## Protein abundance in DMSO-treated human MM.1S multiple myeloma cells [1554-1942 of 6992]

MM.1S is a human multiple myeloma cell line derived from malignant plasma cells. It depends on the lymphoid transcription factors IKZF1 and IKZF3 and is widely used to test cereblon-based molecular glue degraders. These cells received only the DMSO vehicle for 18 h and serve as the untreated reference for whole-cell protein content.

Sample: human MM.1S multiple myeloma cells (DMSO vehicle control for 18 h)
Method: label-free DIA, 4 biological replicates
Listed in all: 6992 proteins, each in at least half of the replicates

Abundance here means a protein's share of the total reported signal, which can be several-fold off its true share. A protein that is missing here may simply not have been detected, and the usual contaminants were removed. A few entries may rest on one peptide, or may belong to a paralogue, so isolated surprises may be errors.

KGD4 [P82909]: 78 ppm; GAS2 [O43903]: 78 ppm; WASF2 [Q9Y6W5]: 78 ppm; SDF2 [Q99470]: 78 ppm; SLC30A1 [Q9Y6M5]: 78 ppm; ATP6V1F [Q16864]: 78 ppm; GYS1 [P13807]: 78 ppm; SF1 [A0A7P0T9U7]: 78 ppm; PEF1 [Q9UBV8]: 77 ppm; MRPL45 [Q9BRJ2]: 77 ppm.
LSS [P48449]: 77 ppm; NACC1 [Q96RE7]: 77 ppm; PPP4C [P60510]: 77 ppm; ASS1 [P00966]: 77 ppm; PLPBP [O94903]: 77 ppm; SMARCA2 [P51531]: 77 ppm; RBM15 [Q96T37]: 77 ppm; ZW10 [O43264]: 77 ppm; KCNAB2 [Q13303]: 77 ppm; PKP2 [Q99959]: 77 ppm.
MEF2A/MEF2C/MEF2D [Q02078]: 77 ppm; MRPL58 [Q14197]: 76 ppm; RPS6KB1 [P23443]: 76 ppm; ACTR1B [P42025]: 76 ppm; HMGN3 [Q15651]: 76 ppm; NDUFAF4 [Q9P032]: 76 ppm; VAMP2 [P63027]: 76 ppm; UTP15 [Q8TED0]: 76 ppm; MRPL38 [Q96DV4]: 76 ppm; GTF3C2 [Q8WUA4]: 76 ppm.
ZNF638 [Q14966]: 76 ppm; EXOSC1 [Q9Y3B2]: 76 ppm; NDUFA12 [Q9UI09]: 76 ppm; UNG [P13051]: 76 ppm; FAM107B [Q9H098]: 76 ppm; RMDN3 [Q96TC7]: 76 ppm; CASP10 [Q92851]: 76 ppm; LARP7 [Q4G0J3]: 76 ppm; CCDC9 [Q9Y3X0]: 75 ppm; TERF2IP [Q9NYB0]: 75 ppm.
OSGEP [Q9NPF4]: 75 ppm; PSIP1 [O75475]: 75 ppm; C8orf33 [Q9H7E9]: 75 ppm; UBE2C [O00762]: 75 ppm; DARS2 [Q6PI48]: 75 ppm; MRPL13 [Q9BYD1]: 75 ppm; PPIG [Q13427]: 75 ppm; MMUT [P22033]: 75 ppm; GABARAP/GABARAPL2/GABARAPL1 [O95166]: 75 ppm; GCC2 [Q8IWJ2]: 75 ppm.
UBXN6 [Q9BZV1]: 75 ppm; KIFBP [Q96EK5]: 75 ppm; SETD7 [Q8WTS6]: 75 ppm; ASAH1 [Q13510]: 75 ppm; MCFD2 [Q8NI22]: 75 ppm; FES/FER [P07332]: 75 ppm; POLA2 [Q14181]: 75 ppm; TOP1 [P11387]: 74 ppm; ASPSCR1 [Q9BZE9]: 74 ppm; RABIF [P47224]: 74 ppm.
UBXN7 [O94888]: 74 ppm; RASA1 [P20936]: 74 ppm; STAU2 [Q9NUL3]: 74 ppm; CFAP298 [P57076]: 74 ppm; PHAX [Q9H814]: 74 ppm; FN3KRP [Q9HA64]: 74 ppm; AP2S1 [P53680]: 74 ppm; RPAP3 [Q9H6T3]: 74 ppm; KDM2A [Q9Y2K7]: 74 ppm; DUSP23 [Q9BVJ7]: 74 ppm.
TBC1D17 [Q9HA65]: 73 ppm; NCAPD2 [Q15021]: 73 ppm; TXN2 [Q99757]: 73 ppm; HTRA2 [O43464]: 73 ppm; MACROD1 [Q9BQ69]: 73 ppm; ZC3H15 [Q8WU90]: 73 ppm; SLBP [Q14493]: 73 ppm; HBS1L [Q9Y450]: 73 ppm; CLPX [O76031]: 73 ppm; CHCHD2/CHCHD2P9 [Q9Y6H1]: 73 ppm.
AP1G1 [O43747]: 73 ppm; STAM2 [O75886]: 73 ppm; WDR17 [Q8IZU2]: 73 ppm; SERPINB6 [P35237]: 73 ppm; PYCR3 [Q53H96]: 73 ppm; APEX2 [Q9UBZ4]: 72 ppm; SELPLG [Q14242]: 72 ppm; FAM114A2 [Q9NRY5]: 72 ppm; ALDH16A1 [Q8IZ83]: 72 ppm; CNOT2 [Q9NZN8]: 72 ppm.
RAP1GDS1 [P52306]: 72 ppm; NOL9 [Q5SY16]: 72 ppm; RPRD2 [Q5VT52]: 72 ppm; FLAD1 [Q8NFF5]: 72 ppm; NFKBIB [Q15653]: 72 ppm; PDS5A [Q29RF7]: 72 ppm; CMC1 [Q7Z7K0]: 72 ppm; KIFC1 [Q9BW19]: 72 ppm; CHCHD3 [Q9NX63]: 72 ppm; TBC1D15 [Q8TC07]: 72 ppm.
BCL2L1 [Q07817]: 72 ppm; PPP1R18 [Q6NYC8]: 72 ppm; EFHD2 [Q96C19]: 72 ppm; MRPL15 [Q9P015]: 72 ppm; LLPH [Q9BRT6]: 72 ppm; ARFGAP1 [Q8N6T3]: 72 ppm; SLC35B2 [Q8TB61]: 71 ppm; PACSIN1 [Q9BY11]: 71 ppm; ZNF706 [Q9Y5V0]: 71 ppm; ETHE1 [O95571]: 71 ppm.
PTRHD1 [Q6GMV3]: 71 ppm; ABCF3 [Q9NUQ8]: 71 ppm; NFKB2 [Q00653]: 71 ppm; COPS5 [Q92905]: 71 ppm; DDX27 [Q96GQ7]: 71 ppm; SFXN1 [Q9H9B4]: 71 ppm; FGFR1OP2 [Q9NVK5]: 71 ppm; AP2A1 [O95782]: 71 ppm; ERAP2 [Q6P179]: 71 ppm; F10 [P00742]: 71 ppm.
LAS1L [Q9Y4W2]: 71 ppm; PSMB4 [P28070]: 71 ppm; SNAPIN [O95295]: 71 ppm; ARFGEF2 [Q9Y6D5]: 71 ppm; ARL6IP5 [O75915]: 71 ppm; AP3S1 [Q92572]: 70 ppm; ALDH1B1 [P30837]: 70 ppm; BCAT2 [O15382]: 70 ppm; UCK2/UCK1 [Q9BZX2]: 70 ppm; TSG101 [Q99816]: 70 ppm.
RAVER1 [A0A087WZ13]: 70 ppm; HIBADH [P31937]: 70 ppm; ADH5 [P11766]: 70 ppm; RNMT [O43148]: 70 ppm; PGM3 [O95394]: 70 ppm; HSD17B8 [Q92506]: 70 ppm; NUP43 [Q8NFH3]: 70 ppm; TUBB3/TUBB6 [Q13509]: 70 ppm; EXOSC9 [Q06265]: 70 ppm; SEC24D [O94855]: 70 ppm.
NFYB [P25208]: 70 ppm; RNASEH2C [Q8TDP1]: 70 ppm; AARSD1 [Q9BTE6]: 70 ppm; CNP [P09543]: 70 ppm; NTPCR [Q9BSD7]: 70 ppm; PWP2 [Q15269]: 70 ppm; POLR2I [P36954]: 70 ppm; MYO1D [O94832]: 70 ppm; ECI1 [P42126]: 69 ppm; VTA1 [Q9NP79]: 69 ppm.
PRKCA [P17252]: 69 ppm; PRKRA [O75569]: 69 ppm; XPNPEP3 [Q9NQH7]: 69 ppm; SRI [P30626]: 69 ppm; GEMIN5 [Q8TEQ6]: 69 ppm; CRNKL1 [Q9BZJ0]: 69 ppm; CDKN2AIP [Q9NXV6]: 69 ppm; RSU1 [Q15404]: 69 ppm; SNRPA [P09012]: 69 ppm; SPCS2 [Q15005]: 69 ppm.
ARL8B [Q9NVJ2]: 69 ppm; FXN [Q16595]: 69 ppm; WDR4 [P57081]: 69 ppm; F9 [P00740]: 69 ppm; SORD [Q00796]: 69 ppm; CAB39/CAB39L [Q9Y376]: 69 ppm; VAMP8 [Q9BV40]: 69 ppm; ZBP1 [Q9H171]: 69 ppm; NIPSNAP1 [Q9BPW8]: 69 ppm; C19orf25 [Q9UFG5]: 69 ppm.
STUB1 [Q9UNE7]: 69 ppm; NELFA [Q9H3P2]: 69 ppm; ARMC1 [Q9NVT9]: 69 ppm; PDIA5 [Q14554]: 69 ppm; DFFA [O00273]: 69 ppm; SLC25A3 [Q00325]: 68 ppm; PDCD2L [Q9BRP1]: 68 ppm; LYN [P07948]: 68 ppm; PLRG1 [O43660]: 68 ppm; UNC13B [O14795]: 68 ppm.
PRPF38B [Q5VTL8]: 68 ppm; NUP54 [Q7Z3B4]: 68 ppm; BLMH [Q13867]: 68 ppm; SSNA1 [O43805]: 68 ppm; NOL6 [Q9H6R4]: 68 ppm; CRELD2 [Q6UXH1]: 68 ppm; IRGQ [Q8WZA9]: 68 ppm; TOLLIP [Q9H0E2]: 68 ppm; STAMBP [O95630]: 68 ppm; GPATCH4 [Q5T3I0]: 68 ppm.
DNAJC13 [O75165]: 68 ppm; PDHX [O00330]: 68 ppm; UBE2G2 [P60604]: 68 ppm; IMP3 [Q9NV31]: 68 ppm; TRMT10C [Q7L0Y3]: 68 ppm; NT5DC1 [Q5TFE4]: 67 ppm; RNF213 [Q63HN8]: 67 ppm; CHLSN [Q9BRJ6]: 67 ppm; GBF1 [Q92538]: 67 ppm; EP300 [Q09472]: 67 ppm.
GLRX5 [Q86SX6]: 67 ppm; FUBP1 [C9JSZ1]: 67 ppm; PRPF38A [Q8NAV1]: 67 ppm; GAMT [Q14353]: 67 ppm; NDUFA10 [O95299]: 67 ppm; GATAD2A [Q86YP4]: 67 ppm; BAG1 [Q99933]: 67 ppm; UBE2T [Q9NPD8]: 67 ppm; NOP16 [Q9Y3C1]: 67 ppm; ACY1 [Q03154]: 67 ppm.
EXOSC3 [Q9NQT5]: 67 ppm; STRN [O43815]: 67 ppm; SYMPK [Q92797]: 67 ppm; FAM204A [Q9H8W3]: 67 ppm; PYCR1 [P32322]: 67 ppm; RECQL5 [O94762]: 67 ppm; HNRNPL [A0A3B3ITJ4]: 66 ppm; DOCK8 [Q8NF50]: 66 ppm; CAT [P04040]: 66 ppm; ABCF1 [Q8NE71]: 66 ppm.
CTSS [P25774]: 66 ppm; HMBS [P08397]: 66 ppm; RING1 [Q06587]: 66 ppm; PTPN7 [P35236]: 66 ppm; CD2AP [Q9Y5K6]: 66 ppm; SRP19 [P09132]: 66 ppm; DCTN3 [O75935]: 66 ppm; SPCS1 [Q9Y6A9]: 66 ppm; TACC3 [Q9Y6A5]: 66 ppm; POLR1C [O15160]: 66 ppm.
TIMM10 [P62072]: 66 ppm; PPP4R2 [Q9NY27]: 66 ppm; UBE2S [Q16763]: 66 ppm; SMNDC1 [O75940]: 66 ppm; WDR77 [Q9BQA1]: 66 ppm; CD74 [P04233]: 66 ppm; MCMBP [Q9BTE3]: 66 ppm; NOL7 [Q9UMY1]: 66 ppm; POLR2D [O15514]: 66 ppm; USP10 [Q14694]: 66 ppm.
LRWD1 [Q9UFC0]: 66 ppm; PSMD10 [O75832]: 66 ppm; MRPL17 [Q9NRX2]: 66 ppm; PARN [O95453]: 66 ppm; C1orf52 [Q8N6N3]: 66 ppm; GPKOW [Q92917]: 66 ppm; MRPS34 [P82930]: 66 ppm; JMJD6 [Q6NYC1]: 66 ppm; NDUFS1 [P28331]: 66 ppm; PUM1 [Q14671]: 65 ppm.
AKAP10 [O43572]: 65 ppm; PSMG2 [Q969U7]: 65 ppm; LIN7C [Q9NUP9]: 65 ppm; NKTR [P30414]: 65 ppm; RABEPK [Q7Z6M1]: 65 ppm; MRPS7 [Q9Y2R9]: 65 ppm; RFC2 [P35250]: 65 ppm; ACTB [A0A2R8YEA7]: 65 ppm; CCDC47 [Q96A33]: 65 ppm; TBL3 [Q12788]: 65 ppm.
NCAPH [Q15003]: 65 ppm; KIAA2012 [Q0VF49]: 65 ppm; PAK1 [Q13153]: 65 ppm; MAGED2 [Q9UNF1]: 65 ppm; NIFK [Q9BYG3]: 65 ppm; DPP9 [Q86TI2]: 65 ppm; NFKB1 [P19838]: 65 ppm; EIF2B3 [Q9NR50]: 65 ppm; SLC3A2 [P08195]: 65 ppm; RASSF5 [Q8WWW0]: 64 ppm.
HELLS [Q9NRZ9]: 64 ppm; SPC24 [Q8NBT2]: 64 ppm; DDX31 [Q9H8H2]: 64 ppm; PPWD1 [Q96BP3]: 64 ppm; CCS [O14618]: 64 ppm; TSSC4 [Q9Y5U2]: 64 ppm; UBE2Z [Q9H832]: 64 ppm; METTL13 [Q8N6R0]: 64 ppm; ACAD9 [Q9H845]: 64 ppm; PAIP2 [Q9BPZ3]: 64 ppm.
NUP85 [Q9BW27]: 64 ppm; CCM2 [Q9BSQ5]: 64 ppm; GPX4 [P36969]: 64 ppm; TIMM9 [Q9Y5J7]: 64 ppm; PRCC [Q92733]: 64 ppm; LBR [Q14739]: 63 ppm; CCDC12 [Q8WUD4]: 63 ppm; SRPK2 [P78362]: 63 ppm; STX12 [Q86Y82]: 63 ppm; PPT1 [P50897]: 63 ppm.
MRPL1 [Q9BYD6]: 63 ppm; MRPS27 [Q92552]: 63 ppm; NFYC [Q13952]: 63 ppm; PSMB3 [P49720]: 63 ppm; DHPS [P49366]: 63 ppm; CTDP1 [Q9Y5B0]: 63 ppm; CMAS [Q8NFW8]: 63 ppm; ARL6IP4 [Q66PJ3]: 63 ppm; POLD3 [Q15054]: 62 ppm; WDR33 [Q9C0J8]: 62 ppm.
XRCC1 [P18887]: 62 ppm; PLA2G4A [P47712]: 62 ppm; ACAP2 [Q15057]: 62 ppm; LIG3 [P49916]: 62 ppm; SLAIN2 [Q9P270]: 62 ppm; SCFD1 [Q8WVM8]: 62 ppm; STRBP [Q96SI9]: 62 ppm; CHCHD4 [Q8N4Q1]: 62 ppm; NCAPG [Q9BPX3]: 62 ppm; YLPM1 [P49750]: 62 ppm.
RAB14 [P61106]: 62 ppm; CSTF1 [Q05048]: 62 ppm; IK [Q13123]: 62 ppm; NARS1 [K7ENF0]: 62 ppm; COQ8A [Q8NI60]: 62 ppm; SRPRA [P08240]: 62 ppm; CMBL [Q96DG6]: 62 ppm; TTC4 [O95801]: 62 ppm; UBE2L6 [O14933]: 62 ppm; ACO1 [P21399]: 61 ppm.
AP1S2 [P56377]: 61 ppm; VPS26B [Q4G0F5]: 61 ppm; MRPS35 [P82673]: 61 ppm; UBL4A [P11441]: 61 ppm; MRPS30 [Q9NP92]: 61 ppm; SEC24A [O95486]: 61 ppm; GAK [O14976]: 61 ppm; XPO7 [Q9UIA9]: 61 ppm; THOC2 [Q8NI27]: 61 ppm; ZC3H4 [Q9UPT8]: 61 ppm.
ECHDC1 [Q9NTX5]: 61 ppm; SMAP2 [Q8WU79]: 61 ppm; GTPBP4 [Q9BZE4]: 61 ppm; MRPL41 [Q8IXM3]: 61 ppm; UBE2O [Q9C0C9]: 61 ppm; EML2 [O95834]: 61 ppm; AASDHPPT [Q9NRN7]: 61 ppm; PYGL/PYGB/PYGM [P06737]: 61 ppm; GTF2F1 [P35269]: 61 ppm; ARFIP1 [P53367]: 61 ppm.
PNKP [Q96T60]: 61 ppm; KAT6B/DPF1/DPF3/… [Q8WYB5]: 61 ppm; NECAP1 [Q8NC96]: 61 ppm; PGLS [O95336]: 61 ppm; FAM98A [Q8NCA5]: 61 ppm; FUCA1 [P04066]: 61 ppm; STAT2 [P52630]: 61 ppm; IMP4 [Q96G21]: 60 ppm; NEU1 [Q99519]: 60 ppm; NDUFA2 [O43678]: 60 ppm.
GMDS [O60547]: 60 ppm; DEF6 [Q9H4E7]: 60 ppm; UPF2 [Q9HAU5]: 60 ppm; EDC3 [Q96F86]: 60 ppm; EXOSC2 [Q13868]: 60 ppm; C15orf40 [Q8WUR7]: 60 ppm; STXBP2 [Q15833]: 60 ppm; TXNDC9 [O14530]: 60 ppm; RPN1 [P04843]: 60 ppm; CCDC50 [Q8IVM0]: 60 ppm.
XPO5 [Q9HAV4]: 60 ppm; GNAI2 [P04899]: 60 ppm; IGF2BP2 [Q9Y6M1]: 60 ppm; NCKAP1L [P55160]: 60 ppm; GOLPH3 [Q9H4A6]: 59 ppm; MCTS1/MCTS2 [Q9ULC4]: 59 ppm; CNOT3 [O75175]: 59 ppm; FAM91A1 [Q658Y4]: 59 ppm; COX4I1 [P13073]: 59 ppm; ZMAT2 [Q96NC0]: 59 ppm.
SRA1 [Q9HD15]: 59 ppm; ZFR [Q96KR1]: 59 ppm; NOB1 [Q9ULX3]: 59 ppm; WDR82 [Q6UXN9]: 59 ppm; LMAN1 [P49257]: 59 ppm; AQR [O60306]: 59 ppm; ANXA4 [P09525]: 59 ppm; CDK2 [P24941]: 59 ppm; ARL1 [P40616]: 59 ppm; GET4 [Q7L5D6]: 59 ppm.
POLDIP3 [Q9BY77]: 59 ppm; EXOSC10 [Q01780]: 59 ppm; OXSR1 [O95747]: 59 ppm; BABAM2 [Q9NXR7]: 59 ppm; DYNC1LI2 [O43237]: 59 ppm; GOT2 [P00505]: 59 ppm; ARHGAP30 [Q7Z6I6]: 59 ppm; ARFGEF1 [Q9Y6D6]: 58 ppm; ADNP [Q9H2P0]: 58 ppm.